# Slco2a1 (Solute carrier organic anion transporter family member 2A1), Rattus norvegicus

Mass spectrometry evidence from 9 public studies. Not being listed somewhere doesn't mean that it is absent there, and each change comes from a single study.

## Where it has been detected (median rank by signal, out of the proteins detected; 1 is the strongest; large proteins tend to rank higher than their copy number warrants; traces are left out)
lung | #1500 of 5100 (3 studies, 1000 to 2500)
glomerulus | #1900 of 6200 (1 study)
testis | #2400 of 5600 (1 study)
liver | #2400 of 4100 (5 studies, 2000 to 4500)
kidney tubules | #4000 of 5900 (1 study)

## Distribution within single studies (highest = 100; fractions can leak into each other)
skeletal muscle 100, testis 44, lung 38

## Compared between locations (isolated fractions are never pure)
kidney vs lung — Rattus norvegicus — quantified only in lung (n=8, technical repeats)
tubules vs glomeruli, after ex vivo perifusion — Rattus norvegicus — 6.7-fold lower (n=3)
lung vs kidney — Rattus norvegicus — quantified only in lung (n=4)
testis vs kidney — Rattus norvegicus — quantified only in testis (n=4)